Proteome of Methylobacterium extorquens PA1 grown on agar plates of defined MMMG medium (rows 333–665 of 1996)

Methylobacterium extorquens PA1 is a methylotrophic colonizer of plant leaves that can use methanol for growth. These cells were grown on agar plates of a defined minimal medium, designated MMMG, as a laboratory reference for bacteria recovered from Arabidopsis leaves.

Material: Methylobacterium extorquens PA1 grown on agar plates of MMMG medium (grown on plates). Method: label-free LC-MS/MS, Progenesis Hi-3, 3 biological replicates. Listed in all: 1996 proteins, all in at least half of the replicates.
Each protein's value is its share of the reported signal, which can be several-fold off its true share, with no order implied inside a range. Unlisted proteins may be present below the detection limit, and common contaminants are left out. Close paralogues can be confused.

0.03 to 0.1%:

| gene or accession | description |
| --- | --- |
| WP_003597162.1 | hypothetical protein |
| WP_003597196.1 | serine protease |
| WP_003597457.1 | pyruvate dehydrogenase (acetyl-transferring) E1 component subunit alpha |
| WP_003597802.1 | inositol-3-phosphate synthase |
| WP_003597927.1 | O-acetylhomoserine aminocarboxypropyltransferase |
| WP_003597964.1 | hypothetical protein |
| WP_003598016.1 | PrkA family serine protein kinase |
| WP_003598044.1 | membrane protein |
| WP_003598048.1 | 1-deoxy-D-xylulose-5-phosphate reductoisomerase |
| WP_003598075.1 | 2,3-bisphosphoglycerate-dependent phosphoglycerate mutase |
| WP_003598212.1 | thioredoxin-disulfide reductase |
| WP_003598272.1 | DNA-directed RNA polymerase sigma-70 factor |
| WP_003598935.1 | ribosome maturation factor |
| WP_003599161.1 | zinc protease |
| WP_003599355.1 | aspartyl/glutamyl-tRNA(Asn/Gln) amidotransferase subunit C |
| WP_003599372.1 | molecular chaperone GroES |
| WP_003599504.1 | inositol monophosphatase |
| WP_003599505.1 | ribose-phosphate pyrophosphokinase |
| WP_003599509.1 | 4Fe-4S ferredoxin |
| WP_003600053.1 | 2-dehydropantoate 2-reductase |
| WP_003600268.1 | sigma-54-dependent Fis family transcriptional regulator |
| WP_003600526.1 | nitrogen regulatory protein P-II 1 |
| WP_003600785.1 | phosphate transport system regulatory protein PhoU |
| WP_003601036.1 | ATP-binding protein |
| WP_003601120.1 | DSBA oxidoreductase |
| WP_003601219.1 | cob(I)yrinic acid a,c-diamide adenosyltransferase |
| WP_003601519.1 | phosphoglucosamine mutase |
| WP_003601627.1 | (2Fe-2S)-binding protein |
| WP_003601709.1 | toluene tolerance protein |
| WP_003601795.1 | hypothetical protein |
| WP_003601960.1 | 5-aminolevulinate synthase |
| WP_003602146.1 | triose-phosphate isomerase |
| WP_003602503.1 | UDP-N-acetylmuramate--L-alanine ligase |
| WP_003602880.1 | iron transporter |
| WP_003603083.1 | peptidase |
| WP_003603094.1 | hypothetical protein |
| WP_003603128.1 | MFS transporter |
| WP_003603913.1 | GTP cyclohydrolase I |
| WP_003604409.1 | pyridoxamine 5'-phosphate oxidase |
| WP_003604593.1 | NADH-quinone oxidoreductase subunit E |
| WP_003604688.1 | DNA-directed RNA polymerase sigma-70 factor |
| WP_003605301.1 | hypothetical protein |
| WP_003605474.1 | enoyl-[acyl-carrier-protein] reductase |
| WP_003605627.1 | transcription antitermination factor NusB |
| WP_003605704.1 | 5'-nucleotidase SurE |
| WP_003606058.1 | hypothetical protein |
| WP_003606068.1 | dihydroxy-acid dehydratase |
| WP_003606133.1 | PhnA protein |
| WP_003606485.1 | ubiquinone/menaquinone biosynthesis methyltransferase |
| WP_004446348.1 | hypothetical protein |
| WP_004446369.1 | SUF system Fe-S cluster assembly protein |
| WP_004446642.1 | succinate dehydrogenase iron-sulfur subunit |
| WP_012252088.1 | peptidase M32 |
| WP_012252097.1 | pyridoxamine 5'-phosphate oxidase |
| WP_012252145.1 | hypothetical protein |
| WP_012252201.1 | hypothetical protein |
| WP_012252340.1 | iron ABC transporter substrate-binding protein |
| WP_012252377.1 | carbamoyl phosphate synthase small subunit |
| WP_012252592.1 | peptide-methionine (R)-S-oxide reductase |
| WP_012252763.1 | acetyl-CoA carboxylase biotin carboxylase subunit |
| WP_012252767.1 | ribonucleotide-diphosphate reductase subunit alpha |
| WP_012252894.1 | phosphatase |
| WP_012252945.1 | cobalt ABC transporter substrate-binding protein |
| WP_012253006.1 | amidase |
| WP_012253064.1 | cobalamin biosynthesis protein CobW |
| WP_012253110.1 | uroporphyrinogen decarboxylase |
| WP_012253124.1 |  |
| WP_012253158.1 | histidine--tRNA ligase |
| WP_012253162.1 | calcium-binding protein |
| WP_012253198.1 | methionine synthase |
| WP_012253229.1 | 2-oxoglutarate dehydrogenase subunit E1 |
| WP_012253369.1 | pterin dehydratase |
| WP_012253374.1 | dihydropteroate synthase |
| WP_012253378.1 | bifunctional pyrroloquinoline quinone biosynthesis protein C/D |
| WP_012253438.1 | cold-shock protein |
| WP_012253504.1 | hypothetical protein |
| WP_012253528.1 | 3-deoxy-7-phosphoheptulonate synthase |
| WP_012253537.1 | Hsp33 family chaperone |
| WP_012253549.1 | glycogen phosphorylase |
| WP_012253576.1 | phosphoribosylformylglycinamidine cyclo-ligase |
| WP_012253607.1 | transcriptional regulator |
| WP_012253734.1 | hypothetical protein |
| WP_012253760.1 | threonine--tRNA ligase |
| WP_012253763.1 | C4-dicarboxylate ABC transporter |
| WP_012253764.1 | isoleucine--tRNA ligase |
| WP_012253767.1 | zinc protease |
| WP_012253769.1 | ferredoxin--NADP(+) reductase |
| WP_012253819.1 | hypothetical protein |
| WP_012253820.1 | dTDP-4-dehydrorhamnose 3,5-epimerase |
| WP_012253822.1 | NAD(P)-dependent oxidoreductase |
| WP_012253823.1 | glucose-1-phosphate thymidylyltransferase |
| WP_012253921.1 | 4-hydroxy-tetrahydrodipicolinate reductase |
| WP_012253965.1 | hypothetical protein |
| WP_012253972.1 | 3-mercaptopyruvate sulfurtransferase |
| WP_012253975.1 | DEAD/DEAH box helicase |
| WP_012253978.1 | hypothetical protein |
| WP_012253979.1 | DNA gyrase subunit B |
| WP_012254034.1 | serine protease |
| WP_012254035.1 | protease modulator HflC |
| WP_012254040.1 | hypothetical protein |
| WP_012254085.1 | alpha-amylase |
| WP_012254123.1 | NAD synthetase |
| WP_012254140.1 | 3-deoxy-8-phosphooctulonate synthase |
| WP_012254145.1 | dihydrolipoyl dehydrogenase |
| WP_012254206.1 | hypoxanthine phosphoribosyltransferase |
| WP_012254250.1 | D-alanyl-D-alanine carboxypeptidase |
| WP_012254252.1 | succinyl-CoA--3-ketoacid-CoA transferase |
| WP_012254401.1 | hypothetical protein |
| WP_012254402.1 | aminotransferase |
| WP_012254406.1 | glycine--tRNA ligase subunit beta |
| WP_012254420.1 | hypothetical protein |
| WP_012254433.1 | alpha/beta hydrolase |
| WP_012254439.1 | hypothetical protein |
| WP_012254518.1 | acetyl-CoA acetyltransferase |
| WP_012254568.1 | hypothetical protein |
| WP_012254650.1 | sporulation protein |
| WP_012254710.1 | peptidase M29 |
| WP_012254834.1 | hypothetical protein |
| WP_012254903.1 | NAD(P)-dependent oxidoreductase |
| WP_012254924.1 | NAD(P)-dependent oxidoreductase |
| WP_012254971.1 | hypothetical protein |
| WP_012254975.1 | pyrroline-5-carboxylate reductase |
| WP_012255072.1 | CarD family transcriptional regulator |
| WP_012255167.1 | 2-hydroxyhepta-2,4-diene-1,7-dioate isomerase |
| WP_012255344.1 | manganese catalase |
| WP_012255346.1 | protein-export membrane protein SecD |
| WP_012255410.1 | dihydroorotase |
| WP_012255468.1 | hypothetical protein |
| WP_012255469.1 | nitrate ABC transporter substrate-binding protein |
| WP_012255523.1 | nitroreductase |
| WP_012255534.1 | DEAD/DEAH box helicase |
| WP_012255599.1 | hypothetical protein |
| WP_012255602.1 | acylaldehyde oxidase |
| WP_012255633.1 | sodium:proton antiporter |
| WP_012255776.1 | SDR family oxidoreductase |
| WP_012255780.1 | lytic transglycosylase |
| WP_012605564.1 | enoyl-[acyl-carrier-protein] reductase |
| WP_012752230.1 | NADH-quinone oxidoreductase |
| WP_012752764.1 | hypothetical protein |
| WP_015822179.1 | chromosome partitioning protein ParB |
| WP_015824155.1 | preprotein translocase subunit SecE |
| WP_041358837.1 | DNA-binding response regulator |
| WP_042508631.1 | tryptophan synthase subunit beta |
| WP_042508644.1 | oxidoreductase |
| WP_042508728.1 | NADH-quinone oxidoreductase subunit G |
| WP_042508819.1 | 3-phosphoshikimate 1-carboxyvinyltransferase |
| WP_042508889.1 | 3,4-dihydroxy-2-butanone-4-phosphate synthase |
| WP_042508998.1 | endoribonuclease |
| WP_042509123.1 | sulfate ABC transporter ATP-binding protein |
| WP_042509237.1 | dimethylmenaquinone methyltransferase |
| WP_042509262.1 | dimethylallyltransferase |
| WP_042509274.1 | acyl-[acyl-carrier-protein]--UDP-N-acetylglucosamine O-acyltransferase |
| WP_052293435.1 | hypothetical protein |
| ZZ_FGCZCont0025 | K2C1_HUMAN KERATIN, TYPE II CYTOSKELETAL 1 (CYTO |
| ZZ_FGCZCont0099 |  |

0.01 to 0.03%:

| id | protein name |
| --- | --- |
| WP_003597348.1 | cytochrome b |
| WP_003597359.1 | 1-(5-phosphoribosyl)-5-[(5-phosphoribosylamino)methylideneamino]imidazole-4-carboxamide isomerase |
| WP_003597715.1 | ATP phosphoribosyltransferase |
| WP_003597918.1 | alpha/beta hydrolase |
| WP_003597950.1 | oxidoreductase |
| WP_003597981.1 | hypothetical protein |
| WP_003597994.1 | alkene reductase |
| WP_003597998.1 | hypothetical protein |
| WP_003598087.1 | hypothetical protein |
| WP_003598214.1 | LysR family transcriptional regulator |
| WP_003598885.1 | 3'(2'),5'-bisphosphate nucleotidase CysQ |
| WP_003599109.1 | hypothetical protein |
| WP_003599341.1 | hypothetical protein |
| WP_003599648.1 | ribosome biogenesis GTPase Der |
| WP_003599876.1 | peptide deformylase |
| WP_003599953.1 | peptide chain release factor 1 |
| WP_003600093.1 | hypothetical protein |
| WP_003600165.1 | multidrug efflux RND transporter permease subunit |
| WP_003600168.1 | sulfurtransferase |
| WP_003601125.1 | F0F1 ATP synthase subunit C |
| WP_003601373.1 | 50S ribosomal protein L32 |
| WP_003601632.1 | hypothetical protein |
| WP_003601722.1 | hopanoid biosynthesis associated radical SAM protein HpnH |
| WP_003601810.1 | membrane protein |
| WP_003601858.1 | hypothetical protein |
| WP_003601886.1 | acyl carrier protein |
| WP_003602263.1 | membrane protein |
| WP_003602685.1 | protein TolR |
| WP_003603189.1 | fructose 1,6-bisphosphatase |
| WP_003603318.1 | C4-dicarboxylate ABC transporter |
| WP_003603441.1 | phytoene desaturase |
| WP_003603557.1 | acetyl-CoA carboxylase carboxyl transferase subunit beta |
| WP_003604529.1 | adenine phosphoribosyltransferase |
| WP_003604717.1 | exodeoxyribonuclease VII small subunit |
| WP_003605284.1 | acetylglutamate kinase |
| WP_003605626.1 | 6,7-dimethyl-8-ribityllumazine synthase |
| WP_003606011.1 | DNA-binding response regulator |
| WP_003606358.1 | hypothetical protein |
| WP_003606502.1 | SAM-dependent methyltransferase |
| WP_003606570.1 | metalloprotease |
| WP_003606880.1 | peptidase S1 |
| WP_003607126.1 | DNA starvation/stationary phase protection protein |
| WP_004446262.1 | amidophosphoribosyltransferase |
| WP_004446265.1 | colicin V biosynthesis protein |
| WP_004446306.1 | hypothetical protein |
| WP_004446452.1 | hypothetical protein |
| WP_012251938.1 | blue-light sensor BLUF |
| WP_012251990.1 | MucR family transcriptional regulator |
| WP_012251999.1 | protease |
| WP_012252105.1 | 3-isopropylmalate dehydratase small subunit |
| WP_012252124.1 | hypothetical protein |
| WP_012252128.1 |  |
| WP_012252175.1 | alpha/beta hydrolase |
| WP_012252186.1 | formate dehydrogenase |
| WP_012252188.1 | hypothetical protein |
| WP_012252196.1 | non-canonical purine NTP pyrophosphatase |
| WP_012252216.1 | peptidase S9 |
| WP_012252331.1 | aminodeoxychorismate lyase |
| WP_012252364.1 | phosphoribosylformylglycinamidine synthase I |
| WP_012252403.1 | signal recognition particle protein |
| WP_012252410.1 | phosphoserine aminotransferase |
| WP_012252425.1 | flagellin |
| WP_012252544.1 | hypothetical protein |
| WP_012252550.1 | glutathione peroxidase |
| WP_012252558.1 | hypothetical protein |
| WP_012252612.1 | hypothetical protein |
| WP_012252645.1 | glutathione synthase |
| WP_012252661.1 | bifunctional 3-demethylubiquinone 3-O-methyltransferase/2-octaprenyl-6-hydroxy phenol methylase |
| WP_012252663.1 | NADPH:quinone oxidoreductase |
| WP_012252690.1 | D-amino acid aminotransferase |
| WP_012252693.1 | RNA polymerase factor sigma-32 |
| WP_012252758.1 | pseudoazurin |
| WP_012252794.1 | hypothetical protein |
| WP_012252976.1 | hypothetical protein |
| WP_012253008.1 | hypothetical protein |
| WP_012253018.1 | cysteine synthase A |
| WP_012253080.1 |  |
| WP_012253112.1 | ATP phosphoribosyltransferase regulatory subunit |
| WP_012253151.1 | NAD(P)H quinone oxidoreductase |
| WP_012253154.1 | hypothetical protein |
| WP_012253156.1 | hypothetical protein |
| WP_012253170.1 | hypothetical protein |
| WP_012253217.1 | phenylalanine--tRNA ligase subunit alpha |
| WP_012253491.1 | type I polyketide synthase |
| WP_012253502.1 | 5-(carboxyamino)imidazole ribonucleotide synthase |
| WP_012253503.1 | hypothetical protein |
| WP_012253518.1 | histidinol dehydrogenase |
| WP_012253520.1 | hypothetical protein |
| WP_012253545.1 | LemA family protein |
| WP_012253604.1 | dihydroorotate dehydrogenase |
| WP_012253649.1 | MBL fold metallo-hydrolase |
| WP_012253675.1 | hypothetical protein |
| WP_012253686.1 | phosphoadenosine phosphosulfate reductase |
| WP_012253718.1 |  |
| WP_012253724.1 | hypothetical protein |
| WP_012253738.1 | hypothetical protein |
| WP_012253773.1 | hypothetical protein |
| WP_012253897.1 | GTP-binding protein YchF |
| WP_012253913.1 | DNA-binding protein |
| WP_012253923.1 | hydroxyacylglutathione hydrolase |
| WP_012253957.1 | hypothetical protein |
| WP_012253970.1 | bifunctional phosphoribosylaminoimidazolecarboxamide formyltransferase/inosine monophosphate cyclohydrolase |
| WP_012253977.1 | acyl-CoA thioesterase |
| WP_012254011.1 | septum formation inhibitor Maf |
| WP_012254018.1 | antibiotic biosynthesis monooxygenase |
| WP_012254019.1 | maleylacetoacetate isomerase |
| WP_012254022.1 | quinolinate synthetase |
| WP_012254024.1 | nicotinate-nucleotide diphosphorylase (carboxylating) |
| WP_012254031.1 | oxidoreductase |
| WP_012254046.1 | phenazine biosynthesis protein PhzF |
| WP_012254050.1 | dihydroxy-acid dehydratase |
| WP_012254070.1 | tRNA pseudouridine(55) synthase |
| WP_012254087.1 | glycogen-branching enzyme |
| WP_012254118.1 | oligoendopeptidase F |
| WP_012254169.1 | bifunctional 2-C-methyl-D-erythritol 4-phosphate cytidylyltransferase/2-C-methyl-D-erythritol 2,4-cyclodiphosphate synthase |
| WP_012254227.1 | alpha-D-glucose phosphate-specific phosphoglucomutase |
| WP_012254253.1 | succinyl-CoA--3-ketoacid-CoA transferase |
| WP_012254269.1 | 2-dehydropantoate 2-reductase |
| WP_012254289.1 | hypothetical protein |
| WP_012254306.1 | peptide chain release factor 2 |
| WP_012254311.1 | tyrosine--tRNA ligase |
| WP_012254326.1 | glutathione S-transferase |
| WP_012254409.1 | glycine--tRNA ligase subunit alpha |
| WP_012254417.1 | polyprenyl synthetase |
| WP_012254507.1 | cobaltochelatase subunit CobT |
| WP_012254519.1 | acyl-CoA dehydrogenase |
| WP_012254526.1 | peptidase M16 |
| WP_012254527.1 | threonine synthase |
| WP_012254560.1 | hypothetical protein |
| WP_012254575.1 | DNA topoisomerase I |
| WP_012254586.1 | cell wall assembly protein |
| WP_012254618.1 | methyltransferase type 12 |
| WP_012254739.1 | universal stress protein A |
| WP_012254926.1 | UDP-N-acetyl glucosamine 2-epimerase |
| WP_012255053.1 | NADP oxidoreductase |
| WP_012255065.1 | phosphoribosylamine--glycine ligase |
| WP_012255173.1 | putrescine/spermidine ABC transporter substrate-binding protein |
| WP_012255192.1 | hypothetical protein |
| WP_012255215.1 | hypothetical protein |
| WP_012255222.1 | acetylornithine transaminase |
| WP_012255292.1 | bifunctional N-acetylglucosamine-1-phosphate uridyltransferase/glucosamine-1-phosphate acetyltransferase |
| WP_012255314.1 | methionine--tRNA ligase |
| WP_012255423.1 | amidohydrolase |
| WP_012255426.1 | hydrolase |
| WP_012255496.1 | trehalose-phosphatase |
| WP_012255519.1 | mannose-1-phosphate guanylyltransferase |
| WP_012255556.1 | N-acetyl-gamma-glutamyl-phosphate reductase |
| WP_012255617.1 | beta-ketoacyl-ACP synthase II |
| WP_012255618.1 | beta-ketoacyl-ACP synthase II |
| WP_012255696.1 | UDP-N-acetylmuramoylalanyl-D-glutamyl-2, 6-diaminopimelate--D-alanyl-D-alanine ligase |
| WP_012255697.1 | UDP-N-acetylmuramoyl-L-alanyl-D-glutamate--2,6-diaminopimelate ligase |
| WP_012255717.1 | hypothetical protein |
| WP_012255745.1 | valine--tRNA ligase |
| WP_012255790.1 | hypothetical protein |
| WP_012255792.1 | membrane protein |
| WP_012255821.1 | 2-hydroxy-acid oxidase |
| WP_012255834.1 | ATP-dependent Clp protease ATP-binding subunit ClpA |
| WP_012752280.1 | GntR family transcriptional regulator |
| WP_015952284.1 | ornithine carbamoyltransferase |
| WP_041358684.1 | alkaline phosphatase |
| WP_041358820.1 | oxidoreductase |
| WP_042508643.1 | heat-shock protein |
| WP_042508715.1 | XRE family transcriptional regulator |
| WP_042508722.1 | gamma-glutamyltransferase |
| WP_042508754.1 | universal stress protein UspA |
| WP_042508758.1 | copper chaperone |
| WP_042508779.1 | leucine--tRNA ligase |
| WP_042508830.1 | methyltransferase |
| WP_042508880.1 | MFS transporter |
| WP_042508886.1 | peroxiredoxin |
| WP_042508892.1 | hypothetical protein |
| WP_042508895.1 | PLP-dependent threonine dehydratase |
| WP_042508898.1 | invasion protein |
| WP_042509056.1 | hypothetical protein |
| WP_042509176.1 | 5-(carboxyamino)imidazole ribonucleotide mutase |
| WP_042509235.1 | hypothetical protein |
| ZZ_FGCZCont0050 | KRHU2 keratin, 67K type II cytoskeletal - human (fragme |
| ZZ_FGCZCont0126 | KRHU0 keratin 10, type I, cytoskeletal (clone lambda-KH |